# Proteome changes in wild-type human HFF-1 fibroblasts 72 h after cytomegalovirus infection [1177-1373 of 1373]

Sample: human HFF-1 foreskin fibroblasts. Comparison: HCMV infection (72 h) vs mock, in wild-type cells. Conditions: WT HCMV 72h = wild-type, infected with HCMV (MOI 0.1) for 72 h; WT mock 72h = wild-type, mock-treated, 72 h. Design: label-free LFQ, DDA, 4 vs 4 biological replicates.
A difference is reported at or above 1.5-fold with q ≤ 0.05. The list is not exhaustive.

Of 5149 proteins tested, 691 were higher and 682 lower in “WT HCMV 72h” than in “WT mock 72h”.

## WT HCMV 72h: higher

| gene name | protein | fold change |
| --- | --- | --- |
| GNL2 | Nucleolar GTP-binding protein 2 | 1.6-fold |
| FAM136A | Protein FAM136A | 1.6-fold |
| TERF2IP | Telomeric repeat-binding factor 2-interacting protein 1 | 1.6-fold |
| NUFIP2 | FMR1-interacting protein NUFIP2 | 1.6-fold |
| RSF1 | Remodeling and spacing factor 1 | 1.6-fold |
| UTP11 | Probable U3 small nucleolar RNA-associated protein 11 | 1.6-fold |
| RRP12 | RRP12-like protein | 1.6-fold |
| CKB | Creatine kinase B-type | 1.5-fold |
| PML | Protein PML | 1.5-fold |
| CNOT11 | CCR4-NOT transcription complex subunit 11 | 1.5-fold |
| GABARAPL2 | Gamma-aminobutyric acid receptor-associated protein-like 2 | 1.5-fold |
| TMCO1 | Calcium load-activated calcium channel | 1.5-fold |
| MRTO4 | mRNA turnover protein 4 homolog | 1.5-fold |
| SMARCA4 | SWI/SNF-related matrix-associated actin-dependent regulator of chromatin subfamily A member 4 | 1.5-fold |
| MRPS23 | Small ribosomal subunit protein mS23 | 1.5-fold |
| YME1L1 | ATP-dependent zinc metalloprotease YME1L1 | 1.5-fold |
| MRPS5 | Small ribosomal subunit protein uS5m | 1.5-fold |
| DPY30 | Protein dpy-30 homolog | 1.5-fold |
| UQCC1 | Ubiquinol-cytochrome c reductase complex assembly factor 1 | 1.5-fold |
| GHITM | Growth hormone-inducible transmembrane protein | 1.5-fold |
| KCTD10 | BTB/POZ domain-containing adapter for CUL3-mediated RhoA degradation protein 3 | 1.5-fold |
| VRK2 | Serine/threonine-protein kinase VRK2 | 1.5-fold |
| ACYP1 | Acylphosphatase-1 | 1.5-fold |
| NDUFAF3 | NADH dehydrogenase [ubiquinone] 1 alpha subcomplex assembly factor 3 | 1.5-fold |
| HAGH | Hydroxyacylglutathione hydrolase, mitochondrial | 1.5-fold |
| HSD17B10 | 3-hydroxyacyl-CoA dehydrogenase type-2 | 1.5-fold |
| POLR1E | DNA-directed RNA polymerase I subunit RPA49 | 1.5-fold |
| RAB21 | Ras-related protein Rab-21 | 1.5-fold |
| WDR33 | pre-mRNA 3' end processing protein WDR33 | 1.5-fold |
| AARS2 | Alanine--tRNA ligase, mitochondrial | 1.5-fold |
| AFG3L2 | Mitochondrial inner membrane m-AAA protease component AFG3L2 | 1.5-fold |
| NUP188 | Nucleoporin NUP188 | 1.5-fold |
| NHLRC3 | NHL repeat-containing protein 3 | 1.5-fold |
| RBBP4 | Histone-binding protein RBBP4 | 1.5-fold |
| B4GALT4 | Beta-1,4-galactosyltransferase 4 | 1.5-fold |
| KDM1A | Lysine-specific histone demethylase 1A | 1.5-fold |
| NAT10 | RNA cytidine acetyltransferase | 1.5-fold |
| APH1A | Gamma-secretase subunit APH-1A | 1.5-fold |
| GTF2H3 | General transcription factor IIH subunit 3 | 1.5-fold |
| POLR1A | DNA-directed RNA polymerase I subunit RPA1 | 1.5-fold |
| PPIL4 | Peptidyl-prolyl cis-trans isomerase-like 4 | 1.5-fold |
| NSA2 | Ribosome biogenesis protein NSA2 homolog | 1.5-fold |
| COX7A2L | Cytochrome c oxidase subunit 7A2-like, mitochondrial | 1.5-fold |
| TMEM131 | Transmembrane protein 131 | 1.5-fold |
| LARP4 | La-related protein 4 | 1.5-fold |
| SPRYD4 | SPRY domain-containing protein 4 | 1.5-fold |
| NOP2 | 28S rRNA (cytosine(4447)-C(5))-methyltransferase | 1.5-fold |
| PPP1R10 | Serine/threonine-protein phosphatase 1 regulatory subunit 10 | 1.5-fold |
| EXOSC4 | Exosome complex component RRP41 | 1.5-fold |
| SAP30BP | SAP30-binding protein | 1.5-fold |
| PPP4R3A | Serine/threonine-protein phosphatase 4 regulatory subunit 3A | 1.5-fold |
| FAM177A1 | Protein FAM177A1 | 1.5-fold |
| MRPS22 | Small ribosomal subunit protein mS22 | 1.5-fold |
| CHD8 | Chromodomain-helicase-DNA-binding protein 8 | 1.5-fold |
| ERO1A | ERO1-like protein alpha | 1.5-fold |
| HACD3 | Very-long-chain (3R)-3-hydroxyacyl-CoA dehydratase 3 | 1.5-fold |
| NDUFB4 | NADH dehydrogenase [ubiquinone] 1 beta subcomplex subunit 4 | 1.5-fold |
| DHX37 | Probable ATP-dependent RNA helicase DHX37 | 1.5-fold |
| MRPS18B | Small ribosomal subunit protein mS40 | 1.5-fold |
| ATP2C1 | Calcium-transporting ATPase type 2C member 1 | 1.5-fold |
| CDC5L | Cell division cycle 5-like protein | 1.5-fold |
| BAX | Apoptosis regulator BAX | 1.5-fold |
| CHCHD1 | Small ribosomal subunit protein mS37 | 1.5-fold |
| SYMPK | Symplekin | 1.5-fold |
| TFB1M | Dimethyladenosine transferase 1, mitochondrial | 1.5-fold |
| SLC35B2 | Adenosine 3'-phospho 5'-phosphosulfate transporter 1 | 1.5-fold |
| PISD | Phosphatidylserine decarboxylase proenzyme, mitochondrial | 1.5-fold |
| TELO2 | Telomere length regulation protein TEL2 homolog | 1.5-fold |
| KGD4 | Alpha-ketoglutarate dehydrogenase component 4 | 1.5-fold |
| TIMM50 | Mitochondrial import inner membrane translocase subunit TIM50 | 1.5-fold |
| TMEM205 | Transmembrane protein 205 | 1.5-fold |
| BMS1 | Ribosome biogenesis protein BMS1 homolog | 1.5-fold |
| NUF2 | Kinetochore protein Nuf2 | 1.5-fold |
| INTS6 | Integrator complex subunit 6 | 1.5-fold |
| DDX20 | Probable ATP-dependent RNA helicase DDX20 | 1.5-fold |
| GTF2E1 | General transcription factor IIE subunit 1 | 1.5-fold |
| SLC38A1 | Sodium-coupled neutral amino acid symporter 1 | 1.5-fold |
| BRI3BP | BRI3-binding protein | 1.5-fold |
| NSRP1 | Nuclear speckle splicing regulatory protein 1 | 1.5-fold |
| CERS2 | Ceramide synthase 2 | 1.5-fold |
| RCC1L | RCC1-like G exchanging factor-like protein | 1.5-fold |
| MRPS25 | Small ribosomal subunit protein mS25 | 1.5-fold |
| SUGP1 | SURP and G-patch domain-containing protein 1 | 1.5-fold |
| RBM28 | RNA-binding protein 28 | 1.5-fold |
| TMEM106B | Transmembrane protein 106B | 1.5-fold |
| MED10 | Mediator of RNA polymerase II transcription subunit 10 | 1.5-fold |
| EXOSC10 | Exosome complex component 10 | 1.5-fold |
| DNAJB11 | DnaJ homolog subfamily B member 11 | 1.5-fold |
| TRAP1 | Heat shock protein 75 kDa, mitochondrial | 1.5-fold |
| COX4I1 | Cytochrome c oxidase subunit 4 isoform 1, mitochondrial | 1.5-fold |
| STX16 | Syntaxin-16 | 1.5-fold |
| SYNJ2BP | Synaptojanin-2-binding protein | 1.5-fold |
| ENDOD1 | Endonuclease domain-containing 1 protein | 1.5-fold |
| MRPL37 | Large ribosomal subunit protein mL37 | 1.5-fold |
| TMEM59 | Transmembrane protein 59 | 1.5-fold |
| COX5A | Cytochrome c oxidase subunit 5A, mitochondrial | 1.5-fold |
| UTP14A | U3 small nucleolar RNA-associated protein 14 homolog A | 1.5-fold |
| MRPS10 | Small ribosomal subunit protein uS10m | 1.5-fold |
| TBRG4 | FAST kinase domain-containing protein 4 | 1.5-fold |

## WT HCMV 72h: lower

| gene name | protein name | fold change |
| --- | --- | --- |
| DVL2 | Segment polarity protein dishevelled homolog DVL-2 | 1.6-fold |
| LSS | Lanosterol synthase | 1.6-fold |
| MYO1D | Unconventional myosin-Id | 1.6-fold |
| CCS | Copper chaperone for superoxide dismutase | 1.6-fold |
| CALM3/CALM2/CALM1 | Calmodulin-3 | 1.6-fold |
| FTH1 | Ferritin heavy chain | 1.6-fold |
| DST | Dystonin | 1.6-fold |
| NUDCD2 | NudC domain-containing protein 2 | 1.6-fold |
| ALDH6A1 | Methylmalonate-semialdehyde/malonate-semialdehyde dehydrogenase [acylating], mitochondrial | 1.6-fold |
| SARS1 | Serine--tRNA ligase, cytoplasmic | 1.6-fold |
| FYCO1 | FYVE and coiled-coil domain-containing protein 1 | 1.6-fold |
| PREPL | Prolyl endopeptidase-like | 1.6-fold |
| SUN2 | SUN domain-containing protein 2 | 1.6-fold |
| ASL | Argininosuccinate lyase | 1.6-fold |
| ARHGAP18 | Rho GTPase-activating protein 18 | 1.6-fold |
| CUTA | Protein CutA | 1.6-fold |
| IDH1 | Isocitrate dehydrogenase [NADP] cytoplasmic | 1.6-fold |
| CAP1 | Adenylyl cyclase-associated protein 1 | 1.6-fold |
| KIF3B | Kinesin-like protein KIF3B | 1.6-fold |
| REXO2 | Oligoribonuclease, mitochondrial | 1.6-fold |
| PHLDB1 | Pleckstrin homology-like domain family B member 1 | 1.6-fold |
| HOOK3 | Protein Hook homolog 3 | 1.6-fold |
| TALDO1 | Transaldolase | 1.6-fold |
| IMPDH2 | Inosine-5'-monophosphate dehydrogenase 2 | 1.6-fold |
| GULP1 | PTB domain-containing engulfment adapter protein 1 | 1.6-fold |
| BABAM1 | BRISC and BRCA1-A complex member 1 | 1.6-fold |
| PRKACA | cAMP-dependent protein kinase catalytic subunit alpha | 1.5-fold |
| PGM3 | Phosphoacetylglucosamine mutase | 1.5-fold |
| PPIL3 | Peptidyl-prolyl cis-trans isomerase-like 3 | 1.5-fold |
| AFG2A | ATPase family gene 2 protein homolog A | 1.5-fold |
| PTGFRN | Prostaglandin F2 receptor negative regulator | 1.5-fold |
| NT5C | 5'(3')-deoxyribonucleotidase, cytosolic type | 1.5-fold |
| ANXA5 | Annexin A5 | 1.5-fold |
| FOCAD | Focadhesin | 1.5-fold |
| SRM | Spermidine synthase | 1.5-fold |
| CAMK2D | Calcium/calmodulin-dependent protein kinase type II subunit delta | 1.5-fold |
| ALDH1L1 | Cytosolic 10-formyltetrahydrofolate dehydrogenase | 1.5-fold |
| TPMT | Thiopurine S-methyltransferase | 1.5-fold |
| AKT1 | RAC-alpha serine/threonine-protein kinase | 1.5-fold |
| CFL1 | Cofilin-1 | 1.5-fold |
| DCTD | Deoxycytidylate deaminase | 1.5-fold |
| AIDA | Axin interactor, dorsalization-associated protein | 1.5-fold |
| CAMK2G | Calcium/calmodulin-dependent protein kinase type II subunit gamma | 1.5-fold |
| MOCS3 | Adenylyltransferase and sulfurtransferase MOCS3 | 1.5-fold |
| CNOT7 | CCR4-NOT transcription complex subunit 7 | 1.5-fold |
| TBX3 | T-box transcription factor TBX3 | 1.5-fold |
| TRIM56 | E3 ubiquitin-protein ligase TRIM56 | 1.5-fold |
| MPRIP | Myosin phosphatase Rho-interacting protein | 1.5-fold |
| INPPL1 | Phosphatidylinositol 3,4,5-trisphosphate 5-phosphatase 2 | 1.5-fold |
| NEK9 | Serine/threonine-protein kinase Nek9 | 1.5-fold |
| PRPSAP2 | Phosphoribosyl pyrophosphate synthase-associated protein 2 | 1.5-fold |
| YWHAZ | 14-3-3 protein zeta/delta | 1.5-fold |
| HOMER3 | Homer protein homolog 3 | 1.5-fold |
| CBR1 | Carbonyl reductase [NADPH] 1 | 1.5-fold |
| ACTR3 | Actin-related protein 3 | 1.5-fold |
| CBL | E3 ubiquitin-protein ligase CBL | 1.5-fold |
| DDR2 | Discoidin domain-containing receptor 2 | 1.5-fold |
| TRADD | Tumor necrosis factor receptor type 1-associated DEATH domain protein | 1.5-fold |
| SOD1 | Superoxide dismutase [Cu-Zn] | 1.5-fold |
| IAH1 | Isoamyl acetate-hydrolyzing esterase 1 homolog | 1.5-fold |
| PAICS | Bifunctional phosphoribosylaminoimidazole carboxylase/phosphoribosylaminoimidazole succinocarboxamide synthetase | 1.5-fold |
| ANKMY2 | Ankyrin repeat and MYND domain-containing protein 2 | 1.5-fold |
| NUDT16 | U8 snoRNA-decapping enzyme | 1.5-fold |
| GCN1 | Stalled ribosome sensor GCN1 | 1.5-fold |
| ARPC1B | Actin-related protein 2/3 complex subunit 1B | 1.5-fold |
| DR1 | Protein Dr1 | 1.5-fold |
| BPNT1 | 3'(2'),5'-bisphosphate nucleotidase 1 | 1.5-fold |
| CRYL1 | Lambda-crystallin homolog | 1.5-fold |
| OGA | Protein O-GlcNAcase | 1.5-fold |
| STXBP5 | Syntaxin-binding protein 5 | 1.5-fold |
| SEC61B | Protein transport protein Sec61 subunit beta | 1.5-fold |
| ARHGAP29 | Rho GTPase-activating protein 29 | 1.5-fold |
| PPP2R5D | Serine/threonine-protein phosphatase 2A 56 kDa regulatory subunit delta isoform | 1.5-fold |
| NTPCR | Cancer-related nucleoside-triphosphatase | 1.5-fold |
| QKI | KH domain-containing RNA-binding protein QKI | 1.5-fold |
| ATIC | Bifunctional purine biosynthesis protein ATIC | 1.5-fold |
| PPP1R7 | Protein phosphatase 1 regulatory subunit 7 | 1.5-fold |
| SNTB2 | Beta-2-syntrophin | 1.5-fold |
| NISCH | Nischarin | 1.5-fold |
| TMED3 | Transmembrane emp24 domain-containing protein 3 | 1.5-fold |
| EXOC6B | Exocyst complex component 6B | 1.5-fold |
| PLCB3 | 1-phosphatidylinositol 4,5-bisphosphate phosphodiesterase beta-3 | 1.5-fold |
| ASCC1 | Activating signal cointegrator 1 complex subunit 1 | 1.5-fold |
| SH3PXD2A | SH3 and PX domain-containing protein 2A | 1.5-fold |
| LLGL1 | Lethal(2) giant larvae protein homolog 1 | 1.5-fold |
| CAVIN1 | Caveolae-associated protein 1 | 1.5-fold |
| CCDC88A | Girdin | 1.5-fold |
| YWHAH | 14-3-3 protein eta | 1.5-fold |
| TRIP6 | Thyroid receptor-interacting protein 6 | 1.5-fold |
| AHCYL1 | S-adenosylhomocysteine hydrolase-like protein 1 | 1.5-fold |
| APPL1 | DCC-interacting protein 13-alpha | 1.5-fold |
| PYCARD | Apoptosis-associated speck-like protein containing a CARD | 1.5-fold |
| ATXN3 | Ataxin-3 | 1.5-fold |
| FKBP9 | Peptidyl-prolyl cis-trans isomerase FKBP9 | 1.5-fold |
| RRAS2 | Ras-related protein R-Ras2 | 1.5-fold |
| PDLIM5 | PDZ and LIM domain protein 5 | 1.5-fold |
| SMPDL3A | Cyclic GMP-AMP phosphodiesterase SMPDL3A | 1.5-fold |
| SNX1 | Sorting nexin-1 | 1.5-fold |